H671_1g2857 (Glutathione S-transferase Mu 1-like protein), Cricetulus griseus

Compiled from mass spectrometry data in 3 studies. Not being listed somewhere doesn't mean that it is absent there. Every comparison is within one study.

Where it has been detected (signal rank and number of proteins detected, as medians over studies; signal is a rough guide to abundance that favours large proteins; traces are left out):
- CHO cells [rank 390 of 1100 (1 study)]
- V79 cells [rank 800 of 2200 (1 study)]
- CHO-K1 cells [rank 580 of 910 (1 study)]